Saccharomyces cerevisiae DCI1 Delta(3,5)-Delta(2,4)-dienoyl-CoA isomerase

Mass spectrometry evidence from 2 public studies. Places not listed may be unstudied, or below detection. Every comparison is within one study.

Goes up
  10 h vs 0 h in sporulation medium — diploid SK1 budding yeast cells — 2.8× (n=3)
  oleate vs glucose as carbon source — whole cells of Saccharomyces cerevisiae strain BY4741 — quantified only in oleate (n=4)

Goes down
  ndt80 deletion vs wild type, both at 10 h in sporulation medium — diploid SK1 budding yeast cells — 1.9× (n=3)